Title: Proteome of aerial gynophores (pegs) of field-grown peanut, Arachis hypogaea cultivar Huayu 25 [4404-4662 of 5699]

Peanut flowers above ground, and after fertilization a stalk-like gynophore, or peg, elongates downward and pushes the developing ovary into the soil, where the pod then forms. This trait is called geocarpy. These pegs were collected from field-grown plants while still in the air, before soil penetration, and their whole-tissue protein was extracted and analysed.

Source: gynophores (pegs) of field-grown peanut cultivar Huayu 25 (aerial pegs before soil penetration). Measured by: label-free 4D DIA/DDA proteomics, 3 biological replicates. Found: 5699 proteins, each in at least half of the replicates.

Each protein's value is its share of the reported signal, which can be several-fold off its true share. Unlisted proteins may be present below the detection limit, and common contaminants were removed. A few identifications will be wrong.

4404. Ahy_A07g031228 mitochondrial import inner membrane translocase subunit TIM22-2(predicted)	5.3 ppm
4405. Ahy_B02g058803 Embryo defective 1793 family protein(predicted)	5.3 ppm
4406. Ahy_A08g039506 probable calcium-binding protein CML48 isoform X1(predicted)	5.3 ppm
4407. Ahy_B03g068592 Carboxypeptidase	5.2 ppm
4408. Ahy_B04g073224 V-SNARE domain-containing protein	5.2 ppm
4409. Ahy_B03g061823 Peptidase_M28 domain-containing protein	5.2 ppm
4410. Ahy_B03g062982 H15 domain-containing protein	5.2 ppm
4411. Ahy_Scaffold1g107276 SWIB domain-containing protein	5.2 ppm
4412. Ahy_B09g094528 21 kDa protein	5.2 ppm
4413. Ahy_A01g002510 Protein kinase domain-containing protein	5.2 ppm
4414. Ahy_A03g015245 Aa_trans domain-containing protein(predicted)	5.2 ppm
4415. Ahy_A03g010263 Dipeptide epimerase	5.2 ppm
4416. Ahy_B02g059895 YccV-like domain-containing protein	5.2 ppm
4417. Ahy_A02g008349 Calcium dependent protein kinase(predicted)	5.2 ppm
4418. Ahy_B01g052256 65-kDa microtubule-associated protein 1(predicted)	5.2 ppm
4419. Ahy_B04g073660 Glutamine--fructose-6-phosphate transaminase (isomerizing)	5.2 ppm
4420. Ahy_B05g079249 Protein FMP32 mitochondrial-like(predicted)	5.2 ppm
4421. Ahy_A06g025928 ATP:AMP phosphotransferase	5.2 ppm
4422. Ahy_A04g021128 Rho GDP-dissociation inhibitor 1 (Fragment)(predicted)	5.2 ppm
4423. Ahy_B07g086497 Glycosyltransferase	5.2 ppm
4424. Ahy_A03g016856 FAS1 domain-containing protein(predicted)	5.1 ppm
4425. Ahy_A06g027067 Endoglucanase	5.1 ppm
4426. Ahy_A02g007440 3-ketoacyl-CoA thiolase 2, peroxisomal(predicted)	5.1 ppm
4427. Ahy_A10g047812 Pantothenate kinase 2	5.1 ppm
4428. Ahy_A03g016579 NAD(P)-bd_dom domain-containing protein	5.1 ppm
4429. Ahy_A01g000758 Calcium permeable stress-gated cation channel 1 (Fragment)(predicted)	5.1 ppm
4430. Ahy_A03g010368 Polygalacturonase(predicted)	5.1 ppm
4431. Ahy_A01g001024 Bet_v_1 domain-containing protein	5.1 ppm
4432. Ahy_A02g005778 Phosphoglycerate mutase-like protein 1 isoform A (Fragment)(predicted)	5.1 ppm
4433. Ahy_B03g061714 AMP-binding domain-containing protein	5.1 ppm
4434. Ahy_B03g063515 Methyltransferase	5.1 ppm
4435. Ahy_Scaffold1g107358 Glycosyltransferase	5.1 ppm
4436. Ahy_B09g099411 Enoyl-CoA hydratase/delta3,5-delta2,4-dienoyl-CoA isomerase(predicted)	5.1 ppm
4437. Ahy_B03g062087 NAD(P)-bd_dom domain-containing protein	5.1 ppm
4438. Ahy_B09g094527 Mannan endo-1,4-beta-mannosidase	5.1 ppm
4439. Ahy_B04g070775 HIT domain-containing protein	5.1 ppm
4440. Ahy_B08g091045 ABC transporter D family member 2, chloroplastic(predicted)	5.1 ppm
4441. Ahy_A01g001672 VOC domain-containing protein	5 ppm
4442. Ahy_B04g071539 Alpha-galactosidase	5 ppm
4443. Ahy_A08g041076 Rhodanese domain-containing protein(predicted)	5 ppm
4444. Ahy_A07g031965 Putative zinc metalloprotease EGY2, chloroplastic(predicted)	5 ppm
4445. Ahy_B05g074596 Phospholipase A2 isogeny 3(predicted)	5 ppm
4446. Ahy_B07g087484 Expansin	5 ppm
4447. Ahy_B03g063826 Ferrochelatase(predicted)	5 ppm
4448. Ahy_B09g096862 Beta_elim_lyase domain-containing protein	5 ppm
4449. Ahy_A05g023424 Protein kinase domain-containing protein	5 ppm
4450. Ahy_B02g059859 DUF155 domain-containing protein	5 ppm
4451. Ahy_B02g058868 UTP--glucose-1-phosphate uridylyltransferase isoform A(predicted)	5 ppm
4452. Ahy_A06g030208 Macro domain-containing protein	5 ppm
4453. Ahy_B05g077678 WD_REPEATS_REGION domain-containing protein	5 ppm
4454. Ahy_A05g024452 ANK_REP_REGION domain-containing protein	5 ppm
4455. Ahy_A06g028806 Non-reducing end alpha-L-arabinofuranosidase	5 ppm
4456. Ahy_A05g023807 LigB domain-containing protein	5 ppm
4457. Ahy_B03g068780 Protein ECERIFERUM 26(predicted)	5 ppm
4458. Ahy_B05g073794 ATP-binding cassette(predicted)	5 ppm
4459. Ahy_B05g073957 Cleavage and polyadenylation specificity factor subunit 2	5 ppm
4460. Ahy_B05g079045 Adenine phosphoribosyltransferase	5 ppm
4461. Ahy_B04g071954 Methenyltetrahydrofolate cyclohydrolase	5 ppm, seen in 2 of 3
4462. Ahy_B04g070563 Brix domain-containing protein	5 ppm
4463. Ahy_A08g037451 Small subunit ribosomal protein S19(predicted)	5 ppm
4464. Ahy_A02g005667 Thioredoxin-dependent peroxiredoxin	4.9 ppm
4465. Ahy_A09g046403 Lipase_GDSL domain-containing protein	4.9 ppm, seen in 2 of 3
4466. Ahy_A08g040298 PUM-HD domain-containing protein	4.9 ppm
4467. Ahy_A03g016056 Dirigent protein	4.9 ppm
4468. Ahy_A01g000220 Furry(predicted)	4.9 ppm
4469. Ahy_B06g085215 Pectinesterase	4.9 ppm
4470. Ahy_B04g069904 FAD-binding berberine family protein(predicted)	4.9 ppm
4471. Ahy_A03g010810 Cysteine-rich repeat secretory protein 12 (Fragment)(predicted)	4.9 ppm
4472. Ahy_A09g042628 Conserved oligomeric Golgi complex subunit 1	4.9 ppm
4473. Ahy_B06g086002 Polyadenylate-binding protein	4.9 ppm
4474. Ahy_B04g070382 Glycosyltransferase family 92 protein	4.9 ppm
4475. Ahy_A07g031264 cell differentiation protein RCD1 homolog isoform X1(predicted)	4.9 ppm
4476. Ahy_B05g079341 AAA domain-containing protein	4.9 ppm
4477. Ahy_A09g041706 ENTH domain-containing protein	4.9 ppm
4478. Ahy_B05g074359 Kunitz inhibitor ST1-like protein(predicted)	4.9 ppm
4479. Ahy_Scaffold1g106933 protein IN CHLOROPLAST ATPASE BIOGENESIS, chloroplastic-like(predicted)	4.9 ppm
4480. Ahy_A10g047935 Protease 4 isogeny(predicted)	4.9 ppm
4481. Ahy_A03g016281 HD domain-containing protein	4.9 ppm
4482. Ahy_B03g063017 Glycosyltransferase(predicted)	4.9 ppm
4483. Ahy_A08g039016 Chitinase	4.9 ppm
4484. Ahy_B04g070825 WD_REPEATS_REGION domain-containing protein	4.9 ppm
4485. Ahy_A02g009524 Actin-related protein 2/3 complex subunit 5	4.9 ppm
4486. Ahy_A06g029647 GYF domain-containing protein	4.9 ppm
4487. Ahy_A09g043170 Electron transfer flavoprotein subunit beta	4.9 ppm
4488. Ahy_A03g011057 AP-1 complex subunit gamma	4.8 ppm
4489. Ahy_A03g013453 Pectate_lyase_3 domain-containing protein(predicted)	4.8 ppm
4490. Ahy_B03g068114 Adenylyl cyclase-associated protein	4.8 ppm
4491. Ahy_A05g021691 DUF2062 domain-containing protein	4.8 ppm
4492. Ahy_A03g015876 RRM domain-containing protein	4.8 ppm
4493. Ahy_A09g043391 Protein phosphatase 2(predicted)	4.8 ppm
4494. Ahy_B04g070834 Carboxypeptidase	4.8 ppm
4495. Ahy_B05g077233 Endosulphine(predicted)	4.8 ppm
4496. Ahy_B08g094098 Beta-galactosidase	4.8 ppm
4497. Ahy_Scaffold1g107237 plant intracellular Ras-group-related LRR protein 4(predicted)	4.8 ppm
4498. Ahy_A07g031422 PH domain-containing protein	4.8 ppm
4499. Ahy_B05g079063 TPR_REGION domain-containing protein(predicted)	4.8 ppm
4500. Ahy_B09g099961 Putative carbohydrate esterase	4.8 ppm
4501. Ahy_B09g096248 Protein FATTY ACID EXPORT 1	4.8 ppm
4502. Ahy_B10g100525 50S ribosomal protein L18, chloroplastic(predicted)	4.8 ppm
4503. Ahy_B06g079859 WAT1-related protein	4.8 ppm
4504. Ahy_A08g039732 MSP domain-containing protein	4.8 ppm
4505. Ahy_A07g036207 TauD domain-containing protein	4.8 ppm
4506. Ahy_A06g026620 Aha1_N domain-containing protein	4.8 ppm, seen in 2 of 3
4507. Ahy_A01g000564 CMP/dCMP-type deaminase domain-containing protein	4.8 ppm
4508. Ahy_A04g018005 LUC7 domain-containing protein(predicted)	4.8 ppm
4509. Ahy_A06g030908 Mannose-P-dolichol utilization defect 1 protein homolog	4.8 ppm
4510. Ahy_B03g062891 CTLH domain-containing protein(predicted)	4.8 ppm
4511. Ahy_B01g056085 EH domain-containing protein 1(predicted)	4.7 ppm
4512. Ahy_A07g033346 phosphoglycerate mutase-like protein 1 isoform X1(predicted)	4.7 ppm
4513. Ahy_B05g079656 Protein kinase domain-containing protein	4.7 ppm
4514. Ahy_A01g000470 TPT domain-containing protein	4.7 ppm
4515. Ahy_B08g092963 Ribosomal protein S7	4.7 ppm
4516. Ahy_A02g009890 Protein P21-like(predicted)	4.7 ppm
4517. Ahy_A06g030742 Ribosomal protein S28e(predicted)	4.7 ppm
4518. Ahy_A04g017948 Leucine zipper-EF-hand-containing transmembrane protein 1	4.7 ppm
4519. Ahy_B06g085115 Glycosyltransferase	4.7 ppm
4520. Ahy_A01g003510 Peptidase A1 domain-containing protein	4.7 ppm
4521. Ahy_A07g032501 Epimerase domain-containing protein	4.7 ppm
4522. Ahy_B05g075597 GPN-loop GTPase 3(predicted)	4.7 ppm
4523. Ahy_B04g069047 AAI domain-containing protein	4.7 ppm
4524. Ahy_B03g068852 Peptidyl-prolyl cis-trans isomerase	4.7 ppm
4525. Ahy_A03g015165 Glycosyltransferase	4.7 ppm
4526. Ahy_B07g087494 DYW_deaminase domain-containing protein	4.7 ppm
4527. Ahy_B10g100375 Ubiquitin domain-containing protein DSK2b(predicted)	4.7 ppm
4528. Ahy_A05g023446 50S ribosomal protein L12, chloroplastic-like(predicted)	4.7 ppm
4529. Ahy_A08g040247 choline transporter protein 1(predicted)	4.7 ppm
4530. Ahy_A03g010349 isoflavone 3'-hydroxylase(predicted)	4.6 ppm
4531. Ahy_A03g010278 ABC transporter(predicted)	4.6 ppm
4532. Ahy_B07g088597 PMR5N domain-containing protein	4.6 ppm
4533. Ahy_A02g009126 Methyltransferase	4.6 ppm
4534. Ahy_B05g079347 MFS domain-containing protein	4.6 ppm
4535. Ahy_A02g005070 Thiamine pyrophosphokinase	4.6 ppm
4536. Ahy_A03g011465 SGNH_hydro domain-containing protein	4.6 ppm
4537. Ahy_A02g009994 Zinc finger/BTB domain protein(predicted)	4.6 ppm
4538. Ahy_B09g095464 Serine carboxypeptidase-like	4.6 ppm
4539. Ahy_A03g014104 Beta-galactosidase	4.6 ppm
4540. Ahy_B10g106146 Beta-glucosidase BoGH3B(predicted)	4.6 ppm
4541. Ahy_A01g003122 Methyltransferase	4.6 ppm
4542. Ahy_A05g022906 [RNA-polymerase]-subunit kinase	4.6 ppm
4543. Ahy_B03g062477 (1->3)-beta-glucan endohydrolase	4.6 ppm
4544. Ahy_B10g106354 DUF1084 domain-containing protein	4.6 ppm
4545. Ahy_A07g033600 GrpE protein homolog	4.6 ppm
4546. Ahy_A03g015991 tRNA-binding domain-containing protein	4.6 ppm
4547. Ahy_A08g038988 ABC transporter B family member 1 (Fragment)(predicted)	4.6 ppm
4548. Ahy_B09g095391 Asparagine--tRNA ligase, cytoplasmic	4.5 ppm
4549. Ahy_A08g039490 Vacuolar protein-sorting-associated protein 4(predicted)	4.5 ppm
4550. Ahy_B05g078140 ZnMc domain-containing protein	4.5 ppm
4551. Ahy_B03g068116 Coatomer subunit gamma	4.5 ppm
4552. Ahy_B09g099895 Branched-chain amino acid transport system carrier protein(predicted)	4.5 ppm
4553. Ahy_B03g066660 Transmembrane 9 superfamily member	4.5 ppm
4554. Ahy_A09g041503 mitochondrial substrate carrier family protein C(predicted)	4.5 ppm
4555. Ahy_A05g023250 Golgin candidate 1-like protein(predicted)	4.5 ppm
4556. Ahy_A06g027591 protein ILITYHIA(predicted)	4.5 ppm
4557. Ahy_B01g053389 Dynamin-related protein 1E (Fragment)(predicted)	4.5 ppm, seen in 2 of 3
4558. Ahy_B09g095018 Alpha-MPP	4.5 ppm, seen in 2 of 3
4559. Ahy_B02g057260 Protein kinase domain-containing protein	4.5 ppm
4560. Ahy_B09g099455 Peptidase_S15 domain-containing protein	4.5 ppm
4561. Ahy_B06g085848 MFS domain-containing protein(predicted)	4.5 ppm
4562. Ahy_A10g048378 probable methyltransferase PMT26(predicted)	4.5 ppm
4563. Ahy_A10g051169 Pyruvate decarboxylase	4.5 ppm
4564. Ahy_B05g074600 Thioredoxin domain-containing protein	4.5 ppm
4565. Ahy_B10g104219 4-alpha-glucanotransferase	4.5 ppm
4566. Ahy_A05g021857 Resistance protein (Fragment)(predicted)	4.5 ppm
4567. Ahy_A01g004764 Tryptophan synthase	4.5 ppm
4568. Ahy_A02g005519 Xyloglucan endotransglucosylase/hydrolase	4.5 ppm
4569. Ahy_A02g008528 7-hydroxymethyl chlorophyll a reductase, chloroplastic(predicted)	4.5 ppm
4570. Ahy_A09g042041 IST1 homolog isoform X2(predicted)	4.5 ppm
4571. Ahy_B10g101233 RRM domain-containing protein	4.5 ppm
4572. Ahy_A01g000362 Fe2OG dioxygenase domain-containing protein	4.5 ppm
4573. Ahy_A09g045113 DNA-directed RNA polymerase II subunit	4.5 ppm
4574. Ahy_A01g000173 UDP-glucose 6-dehydrogenase	4.4 ppm
4575. Ahy_Scaffold7g108299 Putative isoaspartyl peptidase/L-asparaginase 2(predicted)	4.4 ppm
4576. Ahy_A10g048848 PKS_ER domain-containing protein	4.4 ppm
4577. Ahy_B06g080256 BRO1 domain-containing protein	4.4 ppm
4578. Ahy_A02g009009 TPR_REGION domain-containing protein	4.4 ppm
4579. Ahy_A10g046847 Splicing factor U2af small subunit A(predicted)	4.4 ppm
4580. Ahy_B04g071953 Phosphomannomutase	4.4 ppm
4581. Ahy_A09g046672 30S ribosomal protein S15, chloroplastic	4.4 ppm
4582. Ahy_B04g069333 Calcium-binding protein 39(predicted)	4.4 ppm
4583. Ahy_B08g091924 11-oxo-beta-amyrin 30-oxidase-like(predicted)	4.4 ppm
4584. Ahy_A01g003542 Protein kinase domain-containing protein	4.4 ppm
4585. Ahy_A07g031178 Cytochrome P450 71D10(predicted)	4.4 ppm
4586. Ahy_B06g084383 WD_REPEATS_REGION domain-containing protein	4.4 ppm
4587. Ahy_B09g095631 Bet_v_1 domain-containing protein	4.4 ppm
4588. Ahy_B09g100193 O-fucosyltransferase family protein	4.4 ppm
4589. Ahy_A01g002278 Quinolinate synthase	4.4 ppm
4590. Ahy_A10g048393 E1_dh domain-containing protein	4.4 ppm
4591. Ahy_B06g079895 H15 domain-containing protein	4.4 ppm
4592. Ahy_B06g083887 5'-phosphoribosylglycinamide transformylase	4.4 ppm
4593. Ahy_B03g063870 Copine domain-containing protein	4.4 ppm
4594. DGAT2b Acyltransferase	4.4 ppm
4595. Ahy_B09g099541 Chalcone-flavonone isomerase family protein	4.4 ppm
4596. Ahy_B08g090713 Protein kinase domain-containing protein	4.4 ppm
4597. Ahy_B03g063303 Inositol 1,3,4-trisphosphate 5/6-kinase 4 isoform A(predicted)	4.4 ppm
4598. Ahy_B09g094589 alpha-1,2-Mannosidase	4.4 ppm
4599. Ahy_B05g078159 SAM domain-containing protein	4.4 ppm
4600. Ahy_A03g014433 Ribosomal_L12 domain-containing protein	4.4 ppm
4601. Ahy_B09g094646 Mitochondrial glycoprotein family protein(predicted)	4.4 ppm
4602. Ahy_A08g039110 Xanthine dehydrogenase	4.4 ppm
4603. Ahy_A06g027068 Sucrose synthase	4.4 ppm
4604. Ahy_B07g088602 TPT domain-containing protein	4.4 ppm
4605. Ahy_B09g096055 AMP-binding domain-containing protein	4.4 ppm
4606. Ahy_A07g031817 Peptide-N4-N-acetyl-beta-glucosaminylasparagine amidase A(predicted)	4.3 ppm
4607. Ahy_A02g009166 Membrane magnesium transporter	4.3 ppm
4608. Ahy_A04g020901 GB1/RHD3-type G domain-containing protein	4.3 ppm
4609. Ahy_A06g027013 Serine/threonine-protein kinase/endoribonuclease IRE1(predicted)	4.3 ppm
4610. Ahy_A04g020902 CAP-Gly domain-containing protein	4.3 ppm
4611. Ahy_B06g084499 Alpha-mannosidase	4.3 ppm
4612. Ahy_B07g086834 Calcium ion-binding protein(predicted)	4.3 ppm
4613. Ahy_B06g084857 Aa_trans domain-containing protein	4.3 ppm
4614. Ahy_A04g017177 Mitochondrial inner membrane protease ATP23	4.3 ppm
4615. Ahy_B10g105632 Glycogen debranching enzyme(predicted)	4.3 ppm
4616. Ahy_A07g036114 DUF1794 domain-containing protein	4.3 ppm
4617. Ahy_B08g090258 Bet_v_1 domain-containing protein	4.3 ppm
4618. Ahy_A03g010482 LRRNT_2 domain-containing protein	4.3 ppm
4619. Ahy_B03g063753 J domain-containing protein	4.3 ppm
4620. Ahy_B07g088575 leucine-rich repeat extensin-like protein 5(predicted)	4.3 ppm
4621. Ahy_B06g082206 Protein kinase domain-containing protein	4.3 ppm
4622. Ahy_B08g089080 Ribonuclease	4.3 ppm
4623. Ahy_B08g093640 Very-long-chain (3R)-3-hydroxyacyl-CoA dehydratase	4.3 ppm
4624. Ahy_A07g035673 TPR_REGION domain-containing protein	4.2 ppm
4625. Ahy_A04g017912 Glycosyltransferase	4.2 ppm
4626. Ahy_B09g098360 WD_REPEATS_REGION domain-containing protein	4.2 ppm
4627. Ahy_A10g050776 Fn3_like domain-containing protein	4.2 ppm
4628. Ahy_A10g050816 Calmodulin-binding transcription activator 2 (Fragment)(predicted)	4.2 ppm
4629. Ahy_B05g076257 AA_TRNA_LIGASE_II domain-containing protein	4.2 ppm
4630. Ahy_A03g016483 Anamorsin homolog	4.2 ppm
4631. Ahy_A03g013818 Epimerase domain-containing protein	4.2 ppm
4632. Ahy_B06g081015 F-actin-capping protein subunit alpha	4.2 ppm
4633. Ahy_B02g057434 PHB domain-containing protein	4.2 ppm
4634. Ahy_B03g068278 DUF1680 domain protein(predicted)	4.2 ppm
4635. Ahy_B03g063835 Putative NAD(P)H oxidase (H(2)O(2)-forming)(predicted)	4.2 ppm
4636. Ahy_B06g083982 Valyl-tRNA synthetase	4.2 ppm
4637. Ahy_B03g068085 Putative caffeine synthase 4 (Fragment)(predicted)	4.2 ppm
4638. Ahy_A02g005840 Nuclear pore complex protein NUP35	4.2 ppm
4639. Ahy_A08g037797 Transposon TX1 149 kDa protein(predicted)	4.1 ppm
4640. Ahy_A08g039275 Sucrose transport protein SUC2(predicted)	4.1 ppm
4641. Ahy_B03g063582 Ribonucleoside-diphosphate reductase	4.1 ppm
4642. Ahy_B04g070160 Glyco_hydro_19_cat domain-containing protein	4.1 ppm
4643. Ahy_B06g086093 DEAD-box ATP-dependent RNA helicase 38(predicted)	4.1 ppm
4644. Ahy_A08g039855 Heat shock cognate 70 kDa protein(predicted)	4.1 ppm
4645. Ahy_A02g009450 NAD(P)-binding rossmann-fold protein(predicted)	4.1 ppm
4646. Ahy_B07g086875 Glycosyltransferase(predicted)	4.1 ppm
4647. Ahy_B03g068702 3'-5' exonuclease domain-containing protein(predicted)	4.1 ppm
4648. Ahy_A08g039401 ATPase assembly factor ATP10(predicted)	4.1 ppm
4649. Ahy_B03g062127 Putative stress up-regulated Nod 19(predicted)	4.1 ppm
4650. Ahy_A01g003606 Polysacc_synt_4 domain-containing protein	4.1 ppm
4651. Ahy_A06g028205 Fe-S_biosyn domain-containing protein	4.1 ppm
4652. Ahy_A08g040700 ENT domain-containing protein	4.1 ppm
4653. Ahy_B03g061677 Putative glutathione S-transferase(predicted)	4.1 ppm
4654. Ahy_B02g061177 Glutaminase	4.1 ppm
4655. Ahy_A06g026970 zerumbone synthase(predicted)	4.1 ppm
4656. Ahy_B06g079795 Glutamate-1-semialdehyde 2,1-aminomutase	4.1 ppm
4657. Ahy_B10g103799 Protein kinase domain-containing protein	4.1 ppm
4658. Ahy_B06g079889 t-SNARE coiled-coil homology domain-containing protein	4.1 ppm
4659. Ahy_B03g068718 Amine oxidase	4 ppm
4660. Ahy_B10g100873 Eukaryotic translation initiation factor-like protein(predicted)	4 ppm
4661. Ahy_A02g005670 Glycinamide ribonucleotide synthetase	4 ppm
4662. Ahy_B06g080676 GCK domain-containing protein	4 ppm